rocG (Catabolic NAD-specific glutamate dehydrogenase RocG), Bacillus subtilis

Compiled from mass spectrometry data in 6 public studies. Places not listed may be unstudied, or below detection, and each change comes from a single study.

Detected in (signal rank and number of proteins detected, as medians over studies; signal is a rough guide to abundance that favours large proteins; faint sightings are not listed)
  cultured cells  rank 840 of 1700 (5 studies, 590 to 980)
  pellicle biofilm  rank 1500 of 2500 (1 study)

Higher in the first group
  Bacillus subtilis 168 cells grown in LB | transition phase vs late exponential phase, wild type | 15x (n=4)
  Bacillus subtilis 168 cells grown in LB | transition phase vs late exponential phase, ymcA deletion | 9.9x (n=4)
  Bacillus subtilis 168 cells grown in LB | transition phase vs late exponential phase, (p)ppGpp0 mutant | 3.8x (n=4)
  Bacillus subtilis 168 cells grown in LB | transition phase vs late exponential phase, (p)ppGpp0 ymcA double mutant | 1.5x (n=4)

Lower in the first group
  Bacillus subtilis PY79 wild-type cells | 3% ethanol (60 min) vs untreated | 2.1x (n=3)
  Bacillus subtilis PY79 cells with stop codons in rsbRA and rsbS and deletion of other stressosome components | 3% ethanol (60 min) vs untreated, in rsbRA/rsbS stop-codon strain | 2x (n=3)
  Bacillus subtilis 168 cells grown in LB | ymcA deletion vs wild type, late exponential phase | 2.5x (n=4)
  Bacillus subtilis 168 cells grown in LB | ymcA deletion vs (p)ppGpp0 parent, late exponential phase | 2.3x (n=4)